== Mus musculus Hspb2 Heat shock protein beta-2 ==

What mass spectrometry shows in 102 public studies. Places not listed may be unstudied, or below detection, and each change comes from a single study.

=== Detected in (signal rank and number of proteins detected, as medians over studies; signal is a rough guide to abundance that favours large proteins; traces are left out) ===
soleus muscle	#380 of 3500 (8 studies, middle half 260 to 480)
rectus femoris muscle	#350 of 2700 (1 study)
triceps brachii muscle	#310 of 2000 (1 study)
gastrocnemius muscle	#400 of 2700 (7 studies, 280 to 530)
tibialis anterior muscle	#330 of 1900 (4 studies, 300 to 350)
skeletal muscle	#550 of 3200 (17 studies, middle half 380 to 670)
muscle	#670 of 3500 (1 study)
left ventricle	#780 of 4700 (6 studies, 640 to 970)
heart	#710 of 3400 (32 studies, middle half 500 to 900)
muscle-tendon junction	#720 of 3400 (1 study)
cardiac outflow tract	#990 of 6200 (1 study)
right ventricle	#920 of 4800 (4 studies, 740 to 940)
quadriceps muscle	#760 of 3100 (3 studies, 380 to 1100)
skeletal muscle fibers	#560 of 1700 (2 studies, 370 to 740)
heart infarct border zone	#760 of 2900 (1 study)
extensor digitorum longus muscle	#910 of 3400 (2 studies, 870 to 940)
cardiomyocytes	#670 of 1800 (3 studies, 460 to 960)
muscle stem cells	#1300 of 6900 (1 study)
heart left ventricle	#880 of 2900 (7 studies, 630 to 2800)
flexor digitorum brevis muscle	#710 of 1700 (1 study)
diaphragm	#1600 of 6100 (1 study)
C2C12 myotubes	#1300 of 3600 (3 studies, 660 to 1600)
forepaw	#1400 of 3500 (1 study)
back skin	#1600 of 3600 (1 study)
right atrium	#1900 of 5500 (2 studies, 640 to 3200)
blood plasma	#1300 of 2400 (1 study)
tendon	#1600 of 3600 (1 study)
left atrium	#1900 of 5300 (2 studies, 700 to 3200)
lens fiber cells	#1600 of 2400 (1 study)
primary myoblasts	#3600 of 6000 (1 study)
thoracic aorta	#4600 of 7900 (1 study)
sciatic nerve	#4400 of 6800 (2 studies, 3900 to 4800)
neuroblastoma tumor	#5400 of 8200 (2 studies, 4000 to 6800)

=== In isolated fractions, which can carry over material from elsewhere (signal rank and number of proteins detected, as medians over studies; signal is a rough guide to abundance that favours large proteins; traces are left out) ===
skeletal muscle, soluble fraction	#300 of 3100 (1 study)
skeletal muscle, insoluble fraction	#460 of 1800 (1 study)
heart, membranes	#1200 of 4900 (1 study)

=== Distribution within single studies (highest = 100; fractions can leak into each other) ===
skeletal muscle 100, muscle-tendon junction 65, tendon 23
skeletal muscle 100, heart 73, bone marrow 3, large intestine 2
paw skin 100, sciatic nerve 23

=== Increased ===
heterozygous Chchd10 mutant knock-in vs wild type [heart tissue of mice]: 1.8x (n=4)
AAV wild-type Rbm20 vs PBS, in wild-type mice [hearts of mice]: 1.3x (n=4)
Rbm20-R636Q homozygous (DCM) vs wild type, both given PBS [hearts of mice]: 1.3x (n=4)
Alpk3 W1538X mutant (control AAV9) vs wild type [hearts of adult C57BL/6J mice]: 2.8x (n=5)
ERK inhibitor (24 h) vs DMSO [primary myoblasts isolated from mouse gastrocnemius muscle and expanded in culture]: 4.8x (n=3)

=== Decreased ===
sorafenib vs DMSO [C2C12 mouse myotubes]: 5.6x (n=3)

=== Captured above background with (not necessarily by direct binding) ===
HA ribosome pull-down vs control without HA, sham surgery [TRAP eluates from hearts of RiboTag mice]: 2.2x (n=4)
HA ribosome pull-down vs control without HA, after transverse aortic constriction [TRAP eluates from hearts of RiboTag mice]: 2.7x (n=4)

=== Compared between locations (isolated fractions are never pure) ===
tendon vs central muscle [soleus muscle of mice, dissected into parts]: 4.4x lower (n=4)
tendon vs muscle-tendon junction [soleus muscle of mice, dissected into parts]: 2.9x lower (n=4)